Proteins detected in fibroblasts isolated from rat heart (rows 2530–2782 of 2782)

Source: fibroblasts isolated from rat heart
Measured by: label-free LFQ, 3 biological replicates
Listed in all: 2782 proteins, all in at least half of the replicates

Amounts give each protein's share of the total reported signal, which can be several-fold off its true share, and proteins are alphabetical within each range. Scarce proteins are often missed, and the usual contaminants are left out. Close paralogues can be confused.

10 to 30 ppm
A0A0G2K226; Aaas (Aladin) [D3ZNS8]; Atrn (Attractin) [Q99J86]; Cask (Peripheral plasma membrane protein CASK) [Q62915]; Cbfb (Core-binding factor subunit beta) [Q66HA7]; Ccar1 (Cell division cycle and apoptosis regulator protein 1) [D4A2P1]; Ccdc91 (Coiled-coil domain-containing protein 91) [Q6AY97]; Chd4 (Chromodomain-helicase-DNA-binding protein 4) [E9PU01]; Chp1 (Calcineurin B homologous protein 1) [P61023]; Clpb (Mitochondrial disaggregase) [Q9WTT2]; Cpt1b (Carnitine O-palmitoyltransferase 1, muscle isoform) [Q63704]; Cstf2 (Cleavage stimulation factor subunit 2) [A0A0G2JWP1]; Ctps2 (CTP synthase 2) [Q5U2N0]; Cul2 (Cullin 2) [D4A0H4]; Dip2b (Disco-interacting protein 2 homolog B) [A0A0G2JY22]; Dipk2a (Divergent protein kinase domain 2A) [A0A0G2K1M5]; Dnaja4 (DnaJ (Hsp40) homolog, subfamily A, member 4) [Q4QR73]; Fam49a [B0BN65]; Heatr6 (HEAT repeat-containing protein 6) [A1EC95]; Hspb7 (Heat shock protein beta-7) [B5DFG4]; Htt (Huntingtin) [P51111]; Klc4 (Kinesin light chain 4) [Q5PQM2]; Larp4b (La ribonucleoprotein 4B) [A0A0G2K4I2]; Map2k3 (mitogen-activated protein kinase kinase) [B1H230]; Mix23 (Protein MIX23) [D4A305]; Mrc1 (Macrophage mannose receptor 1) [D3ZD31]; Mrpl23 (Large ribosomal subunit protein uL23m) [Q63750].
Mrpl38 (Large ribosomal subunit protein mL38) [Q5PQN9]; Naa11 (N-alpha-acetyltransferase 11) [Q4V8K3]; Napg (Gamma-soluble NSF attachment protein) [A0A0G2K350]; Ndrg3 (Protein NDRG3) [Q6AYR2]; Nnmt [D4A605]; Ormdl3 (ORM1-like protein 3) [Q6QI25]; Pex5 (Peroxisomal targeting signal 1 receptor) [Q2M2R8]; Pgp (Glycerol-3-phosphate phosphatase) [D3ZDK7]; Pik3r1 (Phosphatidylinositol 3-kinase regulatory subunit alpha) [Q63787]; Pold1 (DNA polymerase delta catalytic subunit) [O54747]; Ppp1r12b (Protein phosphatase 1 regulatory subunit) [D3ZIC4]; Prkca (Protein kinase C alpha type) [P05696]; Psen2 (Presenilin-2) [O88777]; Ptpn1 (Tyrosine-protein phosphatase non-receptor type 1) [P20417]; Rbm14 (RNA-binding protein 14) [M0R9Q1]; Sacs (Sacsin) [D4A1D3]; Sel1l (Protein sel-1 homolog 1) [Q80Z70]; Slc30a7 (Zinc transporter 7) [Q5BJM8]; Snx8 (Sorting nexin-8) [D3ZUJ9]; Srgap2 (SLIT-ROBO Rho GTPase-activating protein 2) [D4A208]; Tctn2 (V-type proton ATPase subunit a) [Q2I6B1]; Tkfc (Triokinase/FMN cyclase) [Q4KLZ6]; Tmed1 (Transmembrane emp24 domain-containing protein 1) [Q5BK85]; Tmem126a (Transmembrane protein 126A) [Q5HZA9]; Tnni3 (Troponin I, cardiac muscle) [P23693]; Trim26 (Tripartite motif-containing protein 26) [P62603]; Tspan7 (Tetraspanin) [F1M8Y2].
Ube2q2l [D4ADP2]; Uchl5 (Ubiquitin carboxyl-terminal hydrolase) [Q5HZY3]; Usp19 (Ubiquitin carboxyl-terminal hydrolase 19) [Q6J1Y9]; Vps18 (Vacuolar protein sorting-associated protein 18 homolog) [B5DFJ4]; Vps53 (Vacuolar protein sorting-associated protein 53 homolog) [B4F763]; Zc2hc1a (Zinc finger C2HC domain-containing protein 1A) [B5DF95]; Zranb2 (Zinc finger Ran-binding domain-containing protein 2) [O35986].

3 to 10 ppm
2510039O18Rikl (RIKEN cDNA 2510039O18 gene like) [D3ZLT7]; A0A0G2JWG0; A0A0G2K9D8; Abcb7 (Iron-sulfur clusters transporter ABCB7, mitochondrial) [Q704E8]; Abhd4 ((Lyso)-N-acylphosphatidylethanolamine lipase) [D3ZAW4]; Adam9 (ADAM metallopeptidase domain 9) [E9PTA4]; Agpat3 (1-acylglycerol-3-phosphate O-acyltransferase 3) [G3V648]; Agpat4 (1-acyl-sn-glycerol-3-phosphate acyltransferase delta) [Q924S1]; Aif1l (Allograft inflammatory factor 1-like) [D3ZRD9]; Akt2 (RAC-beta serine/threonine-protein kinase) [P47197]; Angel2 (Angel homolog 2) [F1LT13]; Apaf1 (Apoptotic protease-activating factor 1) [Q9EPV5]; Apobec2 [B4F789]; Arfgef1 (Brefeldin A-inhibited guanine nucleotide-exchange protein 1) [D4A631]; Arih2 (E3 ubiquitin-protein ligase ARIH2) [D3ZJB8]; Arl6ip1 (ADP-ribosylation factor like GTPase 6 interacting protein 1) [Q7TMZ5]; Armc8 (Armadillo repeat-containing protein 8) [F1M943]; Armh3 (Armadillo-like helical domain containing 3) [D3ZZE3].
Ascc2 (Activating signal cointegrator 1 complex subunit 2) [D3ZPJ9]; Asmtl (Acetylserotonin O-methyltransferase-like) [D4AA35]; Atad1 (Glutathione S-transferase P) [Q7TP35]; Atp7a (Copper-transporting ATPase 1) [P70705]; Bcap29 (B-cell receptor-associated protein) [Q5XIU4]; Bckdhb (2-oxoisovalerate dehydrogenase subunit beta, mitochondrial) [P35738]; Bcl2l13 (Bcl2-like 13) [D3ZT71]; Bud31 (Protein BUD31 homolog) [O70454]; Cacna2d1 (Voltage-dependent calcium channel subunit alpha-2/delta-1) [P54290]; Cand2 (Cullin-associated NEDD8-dissociated protein 2) [Q9R0L4]; Cavin4 (Caveolae-associated protein 4) [B1PRL5]; Cert1 (Ceramide transfer protein) [D4ACN6]; Chchd6 (MICOS complex subunit Mic25) [D4A7N1]; Chmp2b (Charged multivesicular body protein 2B) [F1M8B7]; Cobll1 (Cordon-bleu WH2 repeat protein-like 1) [F1M124]; Cog8 [B5DF86]; Cops7b (COP9 signalosome subunit 7B) [D3ZU52]; Cpped1 (Serine/threonine-protein phosphatase CPPED1) [Q66H71].
Ctnnbl1 (Beta-catenin-like protein 1) [Q4V8K2]; Dctn5 (Dynactin subunit 5) [G3V8C0]; Dhx30 (ATP-dependent RNA helicase DHX30) [Q5BJS0]; Dnajc17 (DnaJ homolog subfamily C member 17) [D3ZSC8]; Dnajc7 (DnaJ homolog subfamily C member 7) [G3V8B8]; Dvl2 (Dishevelled segment polarity protein 2) [D3ZB71]; Eif2ak2 (Interferon-induced, double-stranded RNA-activated protein kinase) [Q63184]; Elavl1 (ELAV-like protein 1) [B5DF91]; Elp5 (Elongator complex protein 5) [Q6IUP3]; Ep400 (E1A-binding protein p400) [D3ZQ89]; Ergic3 (Endoplasmic reticulum-Golgi intermediate compartment protein) [D3ZU83]; Exoc3 (Exocyst complex component 3) [Q62825]; F7F163; Fam107b (Protein FAM107B) [Q5U4F3]; Gabarap/Gabarapl1 (Gamma-aminobutyric acid receptor-associated protein) [P60517]; Gca (Grancalcin) [D3ZYI0]; Gigyf2 (GRB10 interacting GYF protein 2) [A0A096MJI4]; Glmn (Glomulin, FKBP associated protein) [D3ZKQ3].
Gopc (Golgi-associated PDZ and coiled-coil motif-containing protein) [B4F775]; Gpc3 (Glypican-3) [P13265]; Grwd1 (Glutamate-rich WD repeat-containing protein 1) [Q5XI13]; Gtf2f1 (General transcription factor IIF subunit 1) [Q6AY96]; H3-3b (Histone H3.3) [P84245]; Hba1 (Hemoglobin subunit alpha-1/2) [P01946]; Hcfc1 (Host cell factor 1) [D3ZN95]; Hdac1 (Histone deacetylase 1) [Q4QQW4]; Hspb3 (Heat shock protein beta-3) [Q9QZ58]; Hspb8 (Heat shock protein beta-8) [Q9EPX0]; Htra2 (Serine protease HTRA2, mitochondrial) [B0BNB9]; Igf2 (Insulin-like growth factor 2) [P01346]; Igf2bp1 (Insulin-like growth factor 2 mRNA-binding protein 1) [Q8CGX0]; Ipo8 (Importin 8) [A0A0G2K6J6]; Irf2bp2 [M0R9Z5]; Kdelr3 (ER lumen protein-retaining receptor) [F1LPB5]; Kif1b (Kinesin-like protein KIF1B) [O88658]; Kti12 (Protein KTI12 homolog) [Q5I0L7].
Lmo7 (LIM domain 7) [A0A0G2K174]; LOC100911713 [D3ZMS0]; Lrrfip2 (Leucine-rich repeat flightless-interacting protein 2) [Q4V7E8]; Lsm6 (U6 snRNA-associated Sm-like protein LSm6) [D3ZG07]; Luc7l [G3V9R0]; Magoh (Protein mago nashi homolog) [Q27W02]; Man2b1 (Alpha-mannosidase) [Q6P762]; Matr3 (Matrin-3) [P43244]; Mbnl1 (Muscleblind-like splicing regulator 1) [F1M9N4]; Mccc1 (Methylcrotonoyl-CoA carboxylase subunit alpha, mitochondrial) [Q5I0C3]; Mef2a (Myocyte-specific enhancer factor 2A) [Q2MJT0]; Mif4gd (MIF4G domain-containing protein) [Q6AXU7]; Miga2 (Mitoguardin 2) [D3Z899]; Mpc2 (Mitochondrial pyruvate carrier 2) [P38718]; Mpdu1 (Mannose-P-dolichol utilization defect 1 protein) [D3Z865]; Mrpl1 (Large ribosomal subunit protein uL1m) [A0A0G2JWU3]; Mrpl13 (Mitochondrial ribosomal protein L13) [Q5XFW4]; Mrpl19 (Large ribosomal subunit protein bL19m) [D4A4A9].
Mrpl28 (Large ribosomal subunit protein bL28m) [D3ZJY1]; Mrpl39 (Large ribosomal subunit protein mL39) [M0R6J0]; Mrpl4 (Large ribosomal subunit protein uL4m) [D4A131]; Mrps16 (Small ribosomal subunit protein bS16m) [D4A7X1]; Mrps23 (Small ribosomal subunit protein mS23) [D3ZIN7]; Mrps25 (Small ribosomal subunit protein mS25) [Q4QR80]; Mrps35 (Mitochondrial ribosomal protein S35) [D4A9Z6]; Mrps5 (Small ribosomal subunit protein uS5m) [D3ZYT2]; Mrps6 (Small ribosomal subunit protein bS6m) [F1M6D0]; Mtmr1 (phosphatidylinositol-3,5-bisphosphate 3-phosphatase) [D3ZKK5]; Mtx1 (Metaxin-1) [A0A0G2JU49]; Myl7 (Myosin light chain 7) [F1M7K3]; Mylk3 (Myosin light chain kinase 3) [E9PT87]; Ndrg4 (Protein NDRG4) [Q9Z2L9]; Neu1 (Sialidase-1) [Q99PW3]; Nosip (Nitric oxide synthase-interacting protein) [D3ZH12]; Nt5c (5', 3'-nucleotidase, cytosolic) [D3ZWR1]; Nt5c3a (5-nucleotidase) [B2GUX5].
Nudt3 (Diphosphoinositol polyphosphate phosphohydrolase 1) [Q566C7]; Nup205 (Nucleoporin 205) [D4A7R3]; Nup54 (Nuclear pore complex protein Nup54) [P70582]; Obscn (Obscurin, cytoskeletal calmodulin and titin-interacting RhoGEF) [A0A0G2JUP3]; Otulin (ubiquitinyl hydrolase 1) [B0BMY6]; Papss2 (3'-phosphoadenosine 5'-phosphosulfate synthase 2) [B5DFH4]; Pcid2 (PCI domain-containing protein 2) [F1MAF5]; Pde12 (2',5'-phosphodiesterase 12) [Q6AXQ5]; Pde4d (3',5'-cyclic-AMP phosphodiesterase 4D) [P14270]; Pdk3 [B5DFI9]; Pdp1 ([Pyruvate dehydrogenase [acetyl-transferring]]-phosphatase 1, mitochondrial) [O88483]; Pef1 (Peflin) [Q641Z8]; Pgk2 (Phosphoglycerate kinase) [Q5XIV1]; Phax (Phosphorylated adapter RNA export protein) [Q63068]; Pigk [Q5XIP2]; Pip4k2c (Phosphatidylinositol 5-phosphate 4-kinase type-2 gamma) [O88370]; Pithd1 [D4ABS5]; Plxdc2 (Plexin domain containing 2) [B5DEZ8].
Pno1 (RNA-binding protein PNO1) [Q6VBQ8]; Polr2a (DNA-directed RNA polymerase) [D4A5A6]; Polr2b (DNA-directed RNA polymerase) [G3V8Y5]; Pomp (Proteasome maturation protein) [A5HKJ3]; Ppif (Peptidyl-prolyl cis-trans isomerase F, mitochondrial) [P29117]; Prkacb (cAMP-dependent protein kinase catalytic subunit beta) [P68182]; Ptprm (Protein-tyrosine-phosphatase) [A0A0G2K8V0]; R3hcc1 (R3H domain and coiled-coil containing 1) [F1LZB0]; Rab4b (Ras-related protein Rab-4B) [P51146]; Rabep2 (Rab GTPase-binding effector protein 2) [Q62835]; Rabgef1 [G3V631]; Raf1 (RAF proto-oncogene serine/threonine-protein kinase) [P11345]; Ranbp9 (RAN binding protein 9) [F1LVV3]; Rassf4 (Ras association domain-containing protein 4) [Q566C5]; Rin1 (Ras and Rab interactor 1) [P97680]; Ripk3 (Receptor-interacting serine/threonine-protein kinase 3) [Q9Z2P5]; Rnmt (mRNA cap guanine-N(7) methyltransferase) [Q5U2U7]; Sars2 (Serine--tRNA ligase, mitochondrial) [D3ZM09].
Scarb1 (Scavenger receptor class B member 1) [P97943]; Scyl2 (SCY1-like protein 2) [D4A1Y0]; Sdc1 (Syndecan-1) [P26260]; Selenon (Selenoprotein N) [F1LTZ2]; Slc35a1 (Solute carrier family 35 member A1) [A0A0G2JZH4]; Smarcc1 (SWI/SNF related, matrix associated, actin dependent regulator of chromatin, subfamily c, member 1) [A0A0G2K9D6]; Smc2 (Structural maintenance of chromosomes protein) [D4A5Q2]; Smim14 (Small integral membrane protein 14) [Q498C7]; Smyd2 (N-lysine methyltransferase SMYD2) [Q7M6Z3]; Spcs2 (Signal peptidase complex subunit 2) [D3ZD11]; Spryd7 (SPRY domain-containing protein 7) [Q5M7T2]; Srrm1 (Serine/arginine repetitive matrix protein 1) [B2RYB3]; Stard5 (StAR-related lipid transfer protein 5) [D3ZN38]; Stk38l (non-specific serine/threonine protein kinase) [A4GW50]; Strip1 (Striatin-interacting protein 1) [G3V8E2]; Strn4 (Striatin 4) [A0A0G2JX43]; Stx6 (Syntaxin-6) [Q63635]; Sync (Syncoilin, intermediate filament protein) [D3ZM91].
Taok1 (Serine/threonine-protein kinase TAO1) [O88664]; Tcp11l1 (T-complex 11 like 1) [F1M9Y7]; Tex264 [Q5XIF0]; Tigar (RCG30218, isoform CRA_b) [Q566D2]; Timm23 (Mitochondrial import inner membrane translocase subunit Tim23) [O35093]; Timp2 (Metalloproteinase inhibitor 2) [P30121]; Tm7sf3 (Transmembrane 7 superfamily member 3) [Q5FVF4]; Tor1a (Torsin-1A) [Q68G38]; Tor1aip2 (Torsin-1A-interacting protein 2) [Q6P752]; Tprkb (EKC/KEOPS complex subunit Tprkb) [Q5PQR8]; Tram1 (Translocating chain-associated membrane protein 1) [Q5XI41]; Trappc5 (Trafficking protein particle complex subunit 5) [B0BNE3]; Trim55 (Tripartite motif-containing protein 55) [Q5PQN5]; Trip13 (Pachytene checkpoint protein 2 homolog) [Q5XHZ9]; Tsc22d2 (TSC22 domain family, member 2) [A0A0G2K4L6]; Ttc39b (Tetratricopeptide repeat protein 39B) [D3ZC96]; Ubac1 (Ubiquitin-associated domain-containing protein 1) [Q5XIR9]; Ube2j1 (Ubiquitin-conjugating enzyme E2, J1) [A0A096MKH4].
Ube2v2 (Ubiquitin-conjugating enzyme E2 variant 2) [Q7M767]; Ubxn7 (UBX domain-containing protein 7) [M0R9B9]; Vmp1 (Vacuole membrane protein 1) [Q91ZQ0]; Vps16 [Q642A9]; Vwa8 (von Willebrand factor A domain-containing protein 8) [A0A0G2K3W1]; Wdr11 (WD repeat domain 11) [D3Z9L5]; Xrcc6 (X-ray repair cross-complementing protein 6) [Q6AZ64]; Xrn2 (5'-3' exoribonuclease) [D4A914]; Zfyve16 (Zinc finger FYVE domain-containing protein 16) [D4ADF6]; Zng1 (Zinc-regulated GTPase metalloprotein activator 1) [Q99MB4].

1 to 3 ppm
Ifrd1 (Interferon-related developmental regulator 1) [P20695]; Usp39 (Ubiquitin carboxyl-terminal hydrolase 39) [B2GV41].